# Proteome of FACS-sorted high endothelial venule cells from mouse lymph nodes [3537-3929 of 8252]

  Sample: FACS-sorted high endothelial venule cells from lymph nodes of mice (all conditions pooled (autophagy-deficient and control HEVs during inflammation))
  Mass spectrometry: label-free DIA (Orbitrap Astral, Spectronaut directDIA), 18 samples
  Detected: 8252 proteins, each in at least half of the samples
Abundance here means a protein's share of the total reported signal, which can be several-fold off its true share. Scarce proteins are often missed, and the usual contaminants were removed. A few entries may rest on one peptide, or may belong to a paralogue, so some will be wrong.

| Gene | Name | Amount (ppm) | Seen in |
| --- | --- | --- | --- |
| P18528 | Ig heavy chain V region 6.96 | 17 | 18/18 |
| Tmem14c | Transmembrane protein 14C | 17 | 18/18 |
| Osbpl9 | Oxysterol-binding protein-related protein 9 | 17 | 18/18 |
| Faf1 | FAS-associated factor 1 | 17 | 18/18 |
| Map2k4 | Dual specificity mitogen-activated protein kinase kinase 4 | 17 | 18/18 |
| Fyn | Tyrosine-protein kinase Fyn | 17 | 18/18 |
| Pde8a | High affinity cAMP-specific and IBMX-insensitive 3',5'-cyclic phosphodiesterase 8A | 17 | 18/18 |
| Ripk1 | Receptor-interacting serine/threonine-protein kinase 1 | 17 | 18/18 |
| Acaca | Acetyl-CoA carboxylase 1 | 17 | 18/18 |
| Rabep1 | Rab GTPase-binding effector protein 1 | 17 | 18/18 |
| Ipo9 | Importin-9 | 17 | 18/18 |
| Ctdspl2 | CTD small phosphatase-like protein 2 | 17 | 18/18 |
| Msi2 | RNA-binding protein Musashi homolog 2 | 17 | 18/18 |
| Sfswap | Splicing factor, suppressor of white-apricot homolog | 17 | 18/18 |
| Ctdsp1 | Carboxy-terminal domain RNA polymerase II polypeptide A small phosphatase 1 | 17 | 18/18 |
| Pla2g4a | Cytosolic phospholipase A2 | 17 | 18/18 |
| Zc3h15 | Zinc finger CCCH domain-containing protein 15 | 17 | 18/18 |
| Gclc | Glutamate--cysteine ligase catalytic subunit | 17 | 18/18 |
| Wfs1 | Wolframin | 17 | 18/18 |
| Cdc40 | Pre-mRNA-processing factor 17 | 17 | 18/18 |
| Utp15 | U3 small nucleolar RNA-associated protein 15 homolog | 17 | 18/18 |
| Wbp2 | WW domain-binding protein 2 | 17 | 18/18 |
| Msr1 | Macrophage scavenger receptor types I and II | 17 | 14/18 |
| Rpp30 | Ribonuclease P protein subunit p30 | 17 | 18/18 |
| Arfgap2 | ADP-ribosylation factor GTPase-activating protein 2 | 17 | 18/18 |
| Dock2 | Dedicator of cytokinesis protein 2 | 17 | 18/18 |
| Nt5e | 5'-nucleotidase | 17 | 18/18 |
| Rgs3 | Regulator of G-protein signaling 3 | 17 | 18/18 |
| Rab3gap1 | Rab3 GTPase-activating protein catalytic subunit | 17 | 18/18 |
| Vamp4 | Vesicle-associated membrane protein 4 | 17 | 18/18 |
| Slmap | Sarcolemmal membrane-associated protein | 17 | 18/18 |
| Fmr1 | Fragile X messenger ribonucleoprotein 1 | 17 | 18/18 |
| Thap11 | THAP domain-containing protein 11 | 17 | 18/18 |
| Nipbl | Nipped-B-like protein | 17 | 18/18 |
| Slc35b2 | Adenosine 3'-phospho 5'-phosphosulfate transporter 1 | 17 | 18/18 |
| Cdk17 | Cyclin-dependent kinase 17 | 17 | 18/18 |
| Grb10 | Growth factor receptor-bound protein 10 | 17 | 18/18 |
| Ttr | Transthyretin | 17 | 18/18 |
| Pde6d | Retinal rod rhodopsin-sensitive cGMP 3',5'-cyclic phosphodiesterase subunit delta | 17 | 18/18 |
| Rbm7 | RNA-binding protein 7 | 17 | 18/18 |
| Dhx29 | ATP-dependent RNA helicase DHX29 | 17 | 18/18 |
| Frmd8 | FERM domain-containing protein 8 | 17 | 18/18 |
| Map2k6 | Dual specificity mitogen-activated protein kinase kinase 6 | 17 | 18/18 |
| Dennd10 | DENN domain-containing protein 10 | 17 | 18/18 |
| Trabd | TraB domain-containing protein | 17 | 18/18 |
| Jagn1 | Protein jagunal homolog 1 | 17 | 18/18 |
| Hbq1b | Globin d1 | 17 | 18/18 |
| Aimp2 | Aminoacyl tRNA synthase complex-interacting multifunctional protein 2 | 17 | 18/18 |
| Mrpl45 | Large ribosomal subunit protein mL45 | 17 | 18/18 |
| Hmox1 | Heme oxygenase 1 | 17 | 18/18 |
| Yipf5 | Protein YIPF5 | 17 | 18/18 |
| Marco | Macrophage receptor MARCO | 17 | 13/18 |
| Ag2 | Uncharacterized protein C11orf96 homolog | 17 | 18/18 |
| Agpat5 | 1-acyl-sn-glycerol-3-phosphate acyltransferase epsilon | 17 | 18/18 |
| Slc35a2 | UDP-galactose translocator | 17 | 18/18 |
| Gulp1 | PTB domain-containing engulfment adapter protein 1 | 17 | 18/18 |
| Chlsn | Cholesin | 17 | 18/18 |
| Slc25a51 | Mitochondrial nicotinamide adenine dinucleotide transporter SLC25A51 | 16 | 18/18 |
| Rab3gap2 | Rab3 GTPase-activating protein non-catalytic subunit | 16 | 18/18 |
| Dmac1 | Distal membrane-arm assembly complex protein 1 | 16 | 18/18 |
| Chmp6 | Charged multivesicular body protein 6 | 16 | 18/18 |
| Qsox2 | Sulfhydryl oxidase 2 | 16 | 18/18 |
| Myd88 | Myeloid differentiation primary response protein MyD88 | 16 | 18/18 |
| Syf2 | Pre-mRNA-splicing factor SYF2 | 16 | 18/18 |
| Uba6 | Ubiquitin-like modifier-activating enzyme 6 | 16 | 18/18 |
| Tex264 | Testis-expressed protein 264 homolog | 16 | 18/18 |
| Pitpnc1 | Cytoplasmic phosphatidylinositol transfer protein 1 | 16 | 18/18 |
| Ciapin1 | Anamorsin | 16 | 18/18 |
| Xpo7 | Exportin-7 | 16 | 18/18 |
| Ube2d1 | Ubiquitin-conjugating enzyme E2 D1 | 16 | 18/18 |
| Orm1 | Alpha-1-acid glycoprotein 1 | 16 | 18/18 |
| Ppil4 | Peptidyl-prolyl cis-trans isomerase-like 4 | 16 | 18/18 |
| D17h6s53e | Uncharacterized protein C6orf47 homolog | 16 | 18/18 |
| Ppt2 | Lysosomal thioesterase PPT2 | 16 | 18/18 |
| Lgals8 | Galectin-8 | 16 | 18/18 |
| Irf2bp1 | Interferon regulatory factor 2-binding protein 1 | 16 | 18/18 |
| Tmem9b | Transmembrane protein 9B | 16 | 18/18 |
| Fxyd5 | FXYD domain-containing ion transport regulator 5 | 16 | 18/18 |
| Trappc6b | Trafficking protein particle complex subunit 6B | 16 | 18/18 |
| Sgsh | Heparan N-sulfatase | 16 | 18/18 |
| Plekha1 | Pleckstrin homology domain-containing family A member 1 | 16 | 18/18 |
| Stx16 | Syntaxin-16 | 16 | 18/18 |
| Rnmt | mRNA cap guanine-N(7) methyltransferase | 16 | 18/18 |
| Eif1ad13 | Eukaryotic translation initiation factor 4C | 16 | 18/18 |
| Daglb | Diacylglycerol lipase-beta | 16 | 18/18 |
| Serpina1e | Alpha-1-antitrypsin 1-5 | 16 | 18/18 |
| Ppat | Amidophosphoribosyltransferase | 16 | 18/18 |
| Smad4 | Mothers against decapentaplegic homolog 4 | 16 | 18/18 |
| Nvl | Nuclear valosin-containing protein-like | 16 | 18/18 |
| Chia | Acidic mammalian chitinase | 16 | 17/18 |
| Rnf31 | E3 ubiquitin-protein ligase RNF31 | 16 | 18/18 |
| Card19 | Caspase recruitment domain-containing protein 19 | 16 | 18/18 |
| Brd2 | Bromodomain-containing protein 2 | 16 | 18/18 |
| Rapgef1 | Rap guanine nucleotide exchange factor (GEF) 1 | 16 | 18/18 |
| Prr14 | Proline-rich protein 14 | 16 | 18/18 |
| B3gat3 | Galactosylgalactosylxylosylprotein 3-beta-glucuronosyltransferase 3 | 16 | 18/18 |
| Ctnnbip1 | Beta-catenin-interacting protein 1 | 16 | 18/18 |
| Bckdha | 2-oxoisovalerate dehydrogenase subunit alpha, mitochondrial | 16 | 18/18 |
| Parp12 | Protein mono-ADP-ribosyltransferase PARP12 | 16 | 18/18 |
| Ccnk | Cyclin-K | 16 | 18/18 |
| Evl | Ena/VASP-like protein | 16 | 18/18 |
| Zbtb20 | Zinc finger and BTB domain-containing protein 20 | 16 | 18/18 |
| Serhl | Serine hydrolase-like protein | 16 | 18/18 |
| Leo1 | RNA polymerase-associated protein LEO1 | 16 | 18/18 |
| Dap3 | Small ribosomal subunit protein mS29 | 16 | 18/18 |
| Trim3 | Tripartite motif-containing protein 3 | 16 | 18/18 |
| Eif3m | Eukaryotic translation initiation factor 3 subunit M | 16 | 18/18 |
| Ralgapa1 | Ral GTPase-activating protein subunit alpha-1 | 16 | 18/18 |
| Pde12 | 2',5'-phosphodiesterase 12 | 16 | 18/18 |
| Mrpl24 | Large ribosomal subunit protein uL24m | 16 | 18/18 |
| Pik3r6 | Phosphoinositide 3-kinase regulatory subunit 6 | 16 | 18/18 |
| Irf9 | Interferon regulatory factor 9 | 16 | 18/18 |
| Galnt7 | N-acetylgalactosaminyltransferase 7 | 16 | 18/18 |
| Slirp | SRA stem-loop-interacting RNA-binding protein, mitochondrial | 16 | 18/18 |
| Dhx38 | RNA helicase | 16 | 18/18 |
| Rimoc1 | RAB7A-interacting MON1-CCZ1 complex subunit 1 | 16 | 18/18 |
| Itfg1 | T-cell immunomodulatory protein | 16 | 18/18 |
| Srd5a3 | Polyprenal reductase | 16 | 18/18 |
| Cul7 | Cullin-7 | 16 | 18/18 |
| Vmp1 | Vacuole membrane protein 1 | 16 | 18/18 |
| Fam50a | Protein FAM50A | 16 | 18/18 |
| Tsen34 | tRNA-splicing endonuclease subunit Sen34 | 16 | 18/18 |
| Ggct | Gamma-glutamylcyclotransferase | 16 | 18/18 |
| Abcf3 | ATP-binding cassette sub-family F member 3 | 16 | 18/18 |
| Eva1a | Protein eva-1 homolog A | 16 | 17/18 |
| Ctr9 | RNA polymerase-associated protein CTR9 homolog | 16 | 18/18 |
| Ccdc12 | Coiled-coil domain-containing protein 12 | 16 | 18/18 |
| Dut | Deoxyuridine 5'-triphosphate nucleotidohydrolase | 16 | 18/18 |
| Dynlt3 | Dynein light chain Tctex-type 3 | 16 | 18/18 |
| H2-DMa | Class II histocompatibility antigen, M alpha chain | 16 | 18/18 |
| Serpina1b | Alpha-1-antitrypsin 1-2 | 16 | 18/18 |
| Galc | Galactocerebrosidase | 16 | 18/18 |
| Peak1 | Inactive tyrosine-protein kinase PEAK1 | 16 | 18/18 |
| Cox7a2l | Cytochrome c oxidase subunit 7A2-like, mitochondrial | 16 | 18/18 |
| Smpd4 | Sphingomyelin phosphodiesterase 4 | 16 | 18/18 |
| Map4k4 | Mitogen-activated protein kinase kinase kinase kinase 4 | 16 | 18/18 |
| Rapgef6 | Rap guanine nucleotide exchange factor (GEF) 6 | 16 | 17/18 |
| Ctbs | Di-N-acetylchitobiase | 16 | 18/18 |
| Dgat1 | Diacylglycerol O-acyltransferase 1 | 16 | 18/18 |
| Eloa | Elongin-A | 16 | 18/18 |
| Gale | UDP-glucose 4-epimerase | 16 | 18/18 |
| Fnta | Protein farnesyltransferase/geranylgeranyltransferase type-1 subunit alpha | 16 | 18/18 |
| Ado | 2-aminoethanethiol dioxygenase | 16 | 18/18 |
| Rbck1 | RanBP-type and C3HC4-type zinc finger-containing protein 1 | 16 | 18/18 |
| Q9D7E4 | UPF0449 protein C19orf25 homolog | 16 | 18/18 |
| Tbc1d13 | TBC1 domain family member 13 | 16 | 18/18 |
| Mff | Mitochondrial fission factor | 16 | 18/18 |
| Pdcd11 | Protein RRP5 homolog | 16 | 18/18 |
| Rrp12 | RRP12-like protein | 16 | 18/18 |
| Ndufa11 | NADH dehydrogenase [ubiquinone] 1 alpha subcomplex subunit 11 | 16 | 18/18 |
| Cux1 | Homeobox protein cut-like 1 | 16 | 18/18 |
| Colgalt2 | Procollagen galactosyltransferase 2 | 16 | 18/18 |
| Rnf20 | E3 ubiquitin-protein ligase BRE1A | 16 | 18/18 |
| Cul1 | Cullin-1 | 16 | 18/18 |
| Tex10 | Testis-expressed protein 10 | 16 | 18/18 |
| Aaas | Aladin | 16 | 18/18 |
| Akr1c14 | 3-alpha-hydroxysteroid dehydrogenase type 1 | 16 | 18/18 |
| Becn1 | Beclin-1 | 16 | 18/18 |
| Ints9 | Integrator complex subunit 9 | 16 | 18/18 |
| Pik3r1 | Phosphatidylinositol 3-kinase regulatory subunit alpha | 16 | 18/18 |
| Supv3l1 | ATP-dependent RNA helicase SUPV3L1, mitochondrial | 16 | 18/18 |
| Atg7 | Ubiquitin-like modifier-activating enzyme ATG7 | 16 | 18/18 |
| Zc3h14 | Zinc finger CCCH domain-containing protein 14 | 16 | 18/18 |
| Pak1ip1 | p21-activated protein kinase-interacting protein 1 | 16 | 18/18 |
| Ddx41 | Probable ATP-dependent RNA helicase DDX41 | 16 | 18/18 |
| Nt5c3b | 7-methylguanosine phosphate-specific 5'-nucleotidase | 16 | 18/18 |
| Rel | Proto-oncogene c-Rel | 16 | 18/18 |
| Use1 | Vesicle transport protein USE1 | 16 | 18/18 |
| Ldah | Lipid droplet-associated hydrolase | 16 | 18/18 |
| Usf2 | Upstream stimulatory factor 2 | 16 | 18/18 |
| Ppp5c | Serine/threonine-protein phosphatase 5 | 16 | 18/18 |
| Oxa1l | Mitochondrial inner membrane protein OXA1L | 16 | 18/18 |
| Nelfa | Negative elongation factor A | 16 | 18/18 |
| Ppl | Periplakin | 16 | 18/18 |
| Znf638 | Zinc finger protein 638 | 16 | 18/18 |
| Pbld1 | Phenazine biosynthesis-like domain-containing protein 1 | 16 | 18/18 |
| Zdhhc20 | Palmitoyltransferase ZDHHC20 | 16 | 18/18 |
| Tanc1 | Protein TANC1 | 16 | 18/18 |
| Rras2 | Ras-related protein R-Ras2 | 16 | 18/18 |
| Mfn1 | Mitofusin-1 | 16 | 18/18 |
| Fut8 | Alpha-(1,6)-fucosyltransferase | 16 | 18/18 |
| Plaat3 | Phospholipase A and acyltransferase 3 | 16 | 18/18 |
| Heg1 | Protein HEG homolog 1 | 16 | 18/18 |
| Tox4 | TOX high mobility group box family member 4 | 16 | 18/18 |
| Nifk | MKI67 FHA domain-interacting nucleolar phosphoprotein | 16 | 18/18 |
| Sptb | Spectrin beta chain, erythrocytic | 16 | 18/18 |
| B4gat1 | Beta-1,4-glucuronyltransferase 1 | 16 | 18/18 |
| Mrpl49 | Large ribosomal subunit protein mL49 | 16 | 18/18 |
| Scyl2 | SCY1-like protein 2 | 16 | 18/18 |
| Bola1 | BolA-like protein 1 | 16 | 18/18 |
| Plekhf2 | Pleckstrin homology domain-containing family F member 2 | 16 | 18/18 |
| Rbm6 | RNA binding motif protein 6 | 16 | 18/18 |
| Naa50 | N-alpha-acetyltransferase 50 | 16 | 18/18 |
| Gripap1 | GRIP1-associated protein 1 | 16 | 18/18 |
| Sap130 | Histone deacetylase complex subunit SAP130 | 16 | 18/18 |
| Dcp1a | mRNA-decapping enzyme 1A | 16 | 18/18 |
| Prkaca | cAMP-dependent protein kinase catalytic subunit alpha | 16 | 18/18 |
| Acta1 | Actin, alpha skeletal muscle | 16 | 18/18 |
| Ms4a1 | B-lymphocyte antigen CD20 | 16 | 16/18 |
| Atad2b | ATPase family, AAA domain containing 2B | 16 | 18/18 |
| Mrpl50 | Large ribosomal subunit protein mL50 | 16 | 18/18 |
| Gpx3 | Glutathione peroxidase 3 | 16 | 18/18 |
| Cnot3 | CCR4-NOT transcription complex subunit 3 | 16 | 18/18 |
| Rpp25l | Ribonuclease P protein subunit p25-like protein | 16 | 18/18 |
| Lcat | Phosphatidylcholine-sterol acyltransferase | 16 | 18/18 |
| Slc35a1 | CMP-sialic acid transporter | 16 | 18/18 |
| Ints12 | Integrator complex subunit 12 | 16 | 18/18 |
| Mrgbp | MRG/MORF4L-binding protein | 16 | 18/18 |
| Kiaa2013 | Uncharacterized protein KIAA2013 | 16 | 18/18 |
| Pxk | PX domain-containing protein kinase-like protein | 16 | 18/18 |
| Sirpa | Tyrosine-protein phosphatase non-receptor type substrate 1 | 15 | 18/18 |
| Pigbos1 | MCG1034862 | 15 | 18/18 |
| Wnk1 | Serine/threonine-protein kinase WNK1 | 15 | 18/18 |
| Mrpl18 | Large ribosomal subunit protein uL18m | 15 | 18/18 |
| Kyat3 | Kynurenine--oxoglutarate transaminase 3 | 15 | 18/18 |
| Nacc1 | Nucleus accumbens-associated protein 1 | 15 | 18/18 |
| Eif2ak4 | eIF-2-alpha kinase GCN2 | 15 | 18/18 |
| Wdr48 | WD repeat-containing protein 48 | 15 | 18/18 |
| Tmod2 | Tropomodulin-2 | 15 | 18/18 |
| Lman2l | VIP36-like protein | 15 | 18/18 |
| Prmt3 | Protein arginine N-methyltransferase 3 | 15 | 18/18 |
| Lratd2 | LRAT domain containing 1 | 15 | 18/18 |
| Tmem263 | Transmembrane protein 263 | 15 | 18/18 |
| Coq6 | Ubiquinone biosynthesis monooxygenase COQ6, mitochondrial | 15 | 18/18 |
| Vps16 | Vacuolar protein sorting-associated protein 16 homolog | 15 | 18/18 |
| Slc35e1 | Solute carrier family 35 member E1 | 15 | 18/18 |
| Txndc9 | Thioredoxin domain-containing protein 9 | 15 | 18/18 |
| Bysl | Bystin | 15 | 18/18 |
| Zc3hc1 | Zinc finger C3HC-type protein 1 | 15 | 18/18 |
| Ehmt2 | Histone-lysine N-methyltransferase EHMT2 | 15 | 18/18 |
| Farp1 | FERM, ARHGEF and pleckstrin domain-containing protein 1 | 15 | 18/18 |
| Washc2 | WASH complex subunit 2 | 15 | 18/18 |
| Fn3krp | Ketosamine-3-kinase | 15 | 18/18 |
| Mrps30 | Large ribosomal subunit protein mL65 | 15 | 18/18 |
| Psmf1 | Proteasome inhibitor PI31 subunit | 15 | 18/18 |
| Ncbp3 | Nuclear cap-binding protein subunit 3 | 15 | 18/18 |
| Lztfl1 | Leucine zipper transcription factor-like protein 1 | 15 | 18/18 |
| Lrch3 | DISP complex protein LRCH3 | 15 | 18/18 |
| Ubxn4 | UBX domain-containing protein 4 | 15 | 18/18 |
| Klc2 | Kinesin light chain 2 | 15 | 18/18 |
| Napsa | Napsin-A | 15 | 18/18 |
| Fam177a1 | Protein FAM177A1 | 15 | 18/18 |
| Sirt2 | NAD-dependent protein deacetylase sirtuin-2 | 15 | 18/18 |
| Dapk3 | Death-associated protein kinase 3 | 15 | 18/18 |
| Hs1bp3 | HCLS1-binding protein 3 | 15 | 18/18 |
| Steap4 | Metalloreductase STEAP4 | 15 | 18/18 |
| Smpd2 | Sphingomyelin phosphodiesterase 2 | 15 | 18/18 |
| Rraga | Ras-related GTP-binding protein A | 15 | 18/18 |
| Lmo7 | LIM domain only 7 | 15 | 18/18 |
| Soat1 | Sterol O-acyltransferase 1 | 15 | 18/18 |
| Cant1 | Soluble calcium-activated nucleotidase 1 | 15 | 18/18 |
| Pigk | GPI-anchor transamidase | 15 | 18/18 |
| Nol9 | Polynucleotide 5'-hydroxyl-kinase NOL9 | 15 | 18/18 |
| Nfya | Nuclear transcription factor Y subunit alpha | 15 | 18/18 |
| Bloc1s2 | Biogenesis of lysosome-related organelles complex 1 subunit 2 | 15 | 18/18 |
| Usp10 | Ubiquitin carboxyl-terminal hydrolase 10 | 15 | 18/18 |
| Cert1 | Ceramide transfer protein | 15 | 18/18 |
| Abhd6 | Monoacylglycerol lipase ABHD6 | 15 | 18/18 |
| Pfkm | ATP-dependent 6-phosphofructokinase, muscle type | 15 | 18/18 |
| Tbc1d9b | TBC1 domain family member 9B | 15 | 18/18 |
| Ctsh | Pro-cathepsin H | 15 | 18/18 |
| Pvr | Poliovirus receptor | 15 | 18/18 |
| Znf148 | Zinc finger protein 148 | 15 | 18/18 |
| Prkce | Protein kinase C epsilon type | 15 | 18/18 |
| Dido1 | Death-inducer obliterator 1 | 15 | 18/18 |
| Tspan4 | Tetraspanin-4 | 15 | 18/18 |
| Fam91a1 | Protein FAM91A1 | 15 | 18/18 |
| Commd7 | COMM domain-containing protein 7 | 15 | 18/18 |
| Metap1 | Methionine aminopeptidase 1 | 15 | 18/18 |
| Ggh | Gamma-glutamyl hydrolase | 15 | 18/18 |
| Itga7 | Integrin alpha-7 | 15 | 18/18 |
| Adam17 | Disintegrin and metalloproteinase domain-containing protein 17 | 15 | 18/18 |
| Armc1 | Armadillo repeat-containing protein 1 | 15 | 18/18 |
| Meox2 | Homeobox protein MOX-2 | 15 | 18/18 |
| Afap1l1 | Actin filament-associated protein 1-like 1 | 15 | 18/18 |
| Tiprl | TIP41-like protein | 15 | 18/18 |
| Stk17b | Serine/threonine-protein kinase 17B | 15 | 18/18 |
| Washc5 | WASH complex subunit 5 | 15 | 18/18 |
| Arhgap26 | Rho GTPase-activating protein 26 | 15 | 18/18 |
| Gcc2 | GRIP and coiled-coil domain-containing protein 2 | 15 | 18/18 |
| Zc3h13 | Zinc finger CCCH domain-containing protein 13 | 15 | 18/18 |
| H2-Eb1 | H-2 class II histocompatibility antigen, E-B beta chain | 15 | 18/18 |
| Hyal2 | Hyaluronidase-2 | 15 | 18/18 |
| Dhx30 | ATP-dependent RNA helicase DHX30 | 15 | 18/18 |
| Otud4 | OTU domain-containing protein 4 | 15 | 18/18 |
| Araf | Serine/threonine-protein kinase A-Raf | 15 | 18/18 |
| Polr1c | DNA-directed RNA polymerases I and III subunit RPAC1 | 15 | 18/18 |
| Xaf1 | XIAP-associated factor 1 | 15 | 18/18 |
| Fuca1 | Tissue alpha-L-fucosidase | 15 | 18/18 |
| Sft2d3 | Vesicle transport protein SFT2C | 15 | 18/18 |
| Mrps7 | Small ribosomal subunit protein uS7m | 15 | 18/18 |
| Dhcr7 | 7-dehydrocholesterol reductase | 15 | 18/18 |
| Igkv1-99 | Ig kappa chain V-II region 26-10 | 15 | 18/18 |
| Gtf3c5 | General transcription factor 3C polypeptide 5 | 15 | 18/18 |
| Copz2 | Coatomer subunit zeta-2 | 15 | 18/18 |
| Ppil2 | RING-type E3 ubiquitin-protein ligase PPIL2 | 15 | 18/18 |
| Mrpl43 | Large ribosomal subunit protein mL43 | 15 | 18/18 |
| Nudt9 | ADP-ribose pyrophosphatase, mitochondrial | 15 | 18/18 |
| Pfdn4 | Prefoldin subunit 4 | 15 | 18/18 |
| Tmem63b | Mechanosensitive cation channel TMEM63B | 15 | 18/18 |
| Abhd10 | Palmitoyl-protein thioesterase ABHD10, mitochondrial | 15 | 18/18 |
| Xrcc5 | X-ray repair cross-complementing protein 5 | 15 | 18/18 |
| Enoph1 | Enolase-phosphatase E1 | 15 | 18/18 |
| Rnf185 | E3 ubiquitin-protein ligase RNF185 | 15 | 18/18 |
| Afg1l | AFG1-like ATPase | 15 | 18/18 |
| Tnpo2 | Transportin-2 | 15 | 18/18 |
| Actr3b | Actin-related protein 3B | 15 | 18/18 |
| Mef2c | Myocyte-specific enhancer factor 2C | 15 | 18/18 |
| Ets1 | Protein C-ets-1 | 15 | 18/18 |
| Slc36a4 | Neutral amino acid uniporter 4 | 15 | 18/18 |
| Copg2 | Coatomer subunit gamma-2 | 15 | 18/18 |
| Nup188 | Nucleoporin NUP188 | 15 | 18/18 |
| Kif2a | Kinesin-like protein KIF2A | 15 | 18/18 |
| Alg8 | Dolichyl pyrophosphate Glc1Man9GlcNAc2 alpha-1,3-glucosyltransferase | 15 | 18/18 |
| Terf2ip | Telomeric repeat-binding factor 2-interacting protein 1 | 15 | 18/18 |
| Scrn2 | Secernin-2 | 15 | 18/18 |
| Ccdc25 | Coiled-coil domain-containing protein 25 | 15 | 18/18 |
| Ppox | Protoporphyrinogen oxidase | 15 | 18/18 |
| Slc33a1 | Acetyl-coenzyme A transporter 1 | 15 | 18/18 |
| Hs2st1 | Heparan sulfate 2-O-sulfotransferase 1 | 15 | 18/18 |
| Pwp2 | Periodic tryptophan protein 2 homolog | 15 | 18/18 |
| Mark2 | Serine/threonine-protein kinase MARK2 | 15 | 18/18 |
| Abhd11 | sn-1-specific diacylglycerol lipase ABHD11 | 15 | 18/18 |
| Tpk1 | Thiamine pyrophosphokinase 1 | 15 | 18/18 |
| Snca | Alpha-synuclein | 15 | 18/18 |
| Spryd4 | SPRY domain-containing protein 4 | 15 | 18/18 |
| Ncor1 | Nuclear receptor corepressor 1 | 15 | 18/18 |
| Vps72 | Vacuolar protein sorting-associated protein 72 homolog | 15 | 18/18 |
| Bok | Bcl-2-related ovarian killer protein | 15 | 18/18 |
| Ccdc167 | Coiled-coil domain-containing protein 167 | 15 | 18/18 |
| Brox | BRO1 domain-containing protein BROX | 15 | 18/18 |
| Chd8 | Chromodomain-helicase-DNA-binding protein 8 | 15 | 18/18 |
| Memo1 | Protein MEMO1 | 15 | 18/18 |
| Mrpl22 | Large ribosomal subunit protein uL22m | 15 | 18/18 |
| Cog7 | Conserved oligomeric Golgi complex subunit 7 | 15 | 18/18 |
| Naprt | Nicotinate phosphoribosyltransferase | 15 | 18/18 |
| Marveld2 | MARVEL domain-containing protein 2 | 15 | 17/18 |
| Birc6 | Dual E2 ubiquitin-conjugating enzyme/E3 ubiquitin-protein ligase BIRC6 | 15 | 18/18 |
| Letmd1 | LETM1 domain-containing protein 1 | 15 | 18/18 |
| Cyp4f16 | Cytochrome P450 CYP4F16 | 15 | 18/18 |
| Wls | Protein wntless homolog | 15 | 18/18 |
| Mrpl11 | Large ribosomal subunit protein uL11m | 15 | 18/18 |
| Znf106 | Zinc finger protein 106 | 15 | 18/18 |
| Mrpl34 | Large ribosomal subunit protein bL34m | 15 | 18/18 |
| Dnase1 | Deoxyribonuclease-1 | 15 | 18/18 |
| Mphosph10 | U3 small nucleolar ribonucleoprotein protein MPP10 | 15 | 18/18 |
| Clec11a | C-type lectin domain family 11 member A | 15 | 18/18 |
| Atg4a | Cysteine protease ATG4A | 15 | 18/18 |
| Gss | Glutathione synthetase | 15 | 18/18 |
| Bmpr2 | Bone morphogenetic protein receptor type-2 | 15 | 18/18 |
| Crtap | Cartilage-associated protein | 14 | 18/18 |
| Gtf2a2 | Transcription initiation factor IIA subunit 2 | 14 | 18/18 |
| Vps33a | Vacuolar protein sorting-associated protein 33A | 14 | 18/18 |
| Aurkaip1 | Small ribosomal subunit protein mS38 | 14 | 18/18 |
| Golga7 | Golgin subfamily A member 7 | 14 | 18/18 |
| Fahd1 | Oxaloacetate tautomerase FAHD1, mitochondrial | 14 | 18/18 |
| Arsb | Arylsulfatase B | 14 | 18/18 |
| Rmdn1 | Regulator of microtubule dynamics protein 1 | 14 | 18/18 |
| Otulin | Ubiquitin thioesterase otulin | 14 | 18/18 |
| Tradd | Tumor necrosis factor receptor type 1-associated DEATH domain protein | 14 | 18/18 |
| Tbcc | Tubulin-specific chaperone C | 14 | 18/18 |
| Spns1 | Protein spinster homolog 1 | 14 | 18/18 |
| Smarcal1 | SWI/SNF-related matrix-associated actin-dependent regulator of chromatin subfamily A-like protein 1 | 14 | 18/18 |
| Slc27a4 | Long-chain fatty acid transport protein 4 | 14 | 18/18 |
| Akr1b10 | Aldo-keto reductase family 1, member B10 (aldose reductase) | 14 | 18/18 |
| Hltf | Helicase-like transcription factor | 14 | 18/18 |
| Tbcd | Tubulin-specific chaperone D | 14 | 18/18 |
| Cfb | Complement factor B | 14 | 18/18 |
| Pnpla2 | Patatin-like phospholipase domain-containing protein 2 | 14 | 18/18 |
| Nol6 | Nucleolar protein 6 | 14 | 18/18 |
| Snrnp27 | U4/U6.U5 small nuclear ribonucleoprotein 27 kDa protein | 14 | 18/18 |
| Cul4a | Cullin-4A | 14 | 18/18 |
| Oasl1 | 2'-5'-oligoadenylate synthase-like protein 1 | 14 | 18/18 |
| Wdr46 | WD repeat-containing protein 46 | 14 | 18/18 |
| Smad3 | Mothers against decapentaplegic homolog 3 | 14 | 18/18 |
| Sap30bp | SAP30-binding protein | 14 | 18/18 |
| Anapc4 | Anaphase-promoting complex subunit 4 | 14 | 18/18 |
| Tfeb | Transcription factor EB | 14 | 18/18 |
| Psme3 | Proteasome activator complex subunit 3 | 14 | 18/18 |
| Plxna2 | Plexin-A2 | 14 | 18/18 |
| Gtf3c1 | General transcription factor 3C polypeptide 1 | 14 | 18/18 |
| Rnf7 | RING-box protein 2 | 14 | 18/18 |
| Tbc1d22a | TBC1 domain family member 22A | 14 | 18/18 |
| Eps8l2 | Epidermal growth factor receptor kinase substrate 8-like protein 2 | 14 | 16/18 |
| Fam76b | Protein FAM76B | 14 | 18/18 |
| Pip4k2b | Phosphatidylinositol 5-phosphate 4-kinase type-2 beta | 14 | 18/18 |
| Rfc2 | Replication factor C subunit 2 | 14 | 18/18 |
| Txnip | Thioredoxin-interacting protein | 14 | 18/18 |
| Taok1 | Serine/threonine-protein kinase TAO1 | 14 | 18/18 |
| Rin3 | Ras and Rab interactor 3 | 14 | 18/18 |
| Prmt5 | Protein arginine N-methyltransferase 5 | 14 | 18/18 |
| Birc2 | Baculoviral IAP repeat-containing protein 2 | 14 | 18/18 |
| Ampd2 | AMP deaminase 2 | 14 | 18/18 |